Title: Mitochondrial ribosomal protein L58 (Mrpl58) in Rattus norvegicus [A0A8I6GEF9]

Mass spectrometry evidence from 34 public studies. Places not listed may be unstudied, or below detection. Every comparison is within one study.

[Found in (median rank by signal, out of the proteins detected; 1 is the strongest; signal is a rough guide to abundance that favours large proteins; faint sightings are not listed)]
- kidney tubules  no. 1600 of 5900 (1 study)
- heart  no. 1500 of 4400 (7 studies, 890 to 2400)
- skeletal muscle  no. 1300 of 3400 (1 study)
- kidney  no. 2000 of 7300 (3 studies, 1400 to 2200)
- left ventricle  no. 1800 of 5400 (1 study)
- liver  no. 1900 of 5900 (2 studies, 890 to 2900)
- right ventricle  no. 1800 of 5300 (1 study)
- glomerulus  no. 2100 of 6200 (1 study)
- testis  no. 2100 of 5600 (1 study)
- atrial cardiomyocytes  no. 1900 of 4400 (1 study)
- right atrium  no. 2300 of 5700 (1 study)
- INS-1 cells  no. 2200 of 5000 (1 study)
- heart left ventricle  no. 1800 of 3400 (3 studies, 1200 to 1900)
- frontal cortex  no. 2600 of 5800 (2 studies, 1600 to 3600)
- INS-1E cells  no. 3500 of 10000 (1 study)
- NR8383 cells  no. 2700 of 6000 (1 study)
- primitive heart tube  no. 3100 of 7100 (1 study)
- left atrium  no. 2700 of 5600 (1 study)
- nucleus accumbens  no. 2900 of 5900 (2 studies, 2700 to 3100)
- cultured neuronal cells  no. 3100 of 6300 (1 study)
- heart primordium  no. 3500 of 7200 (1 study)
- cortical neurons  no. 2800 of 4700 (1 study)
- submandibular gland  no. 2900 of 4700 (1 study)
- hippocampus  no. 4000 of 8000 (3 studies, 3400 to 4200)
- bone marrow mesenchymal stromal cells  no. 4000 of 7300 (1 study)
- lung  no. 4300 of 7600 (2 studies, 3100 to 5400)
- neurointermediate lobe of pituitary  no. 4500 of 7000 (1 study)

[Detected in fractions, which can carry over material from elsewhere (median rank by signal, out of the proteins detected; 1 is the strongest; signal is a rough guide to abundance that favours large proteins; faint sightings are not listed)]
- INS-1E cells, membranes  no. 2000 of 9300 (1 study)

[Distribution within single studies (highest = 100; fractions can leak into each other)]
- kidney 100, skeletal muscle 84, testis 50, lung 25
- fractions of INS-1E cells: membranes 100, whole 45, nucleus 26

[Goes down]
- Tbx18 transduction vs GFP transduction [neonatal rat ventricular myocytes in culture]: 1.4-fold (n=5)

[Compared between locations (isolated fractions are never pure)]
- membrane fraction vs total lysate [Rattus norvegicus INS-1E cells]: 1.8-fold higher (n=3)
- nucleus vs total lysate [Rattus norvegicus INS-1E cells]: 1.7-fold lower (n=3)
- left atrium vs left ventricle [heart tissue of rats]: 2.6-fold lower (n=3)
- lung vs kidney [Rattus norvegicus]: 4.2-fold lower (n=4)
- testis vs kidney [Rattus norvegicus]: 1.9-fold lower (n=4)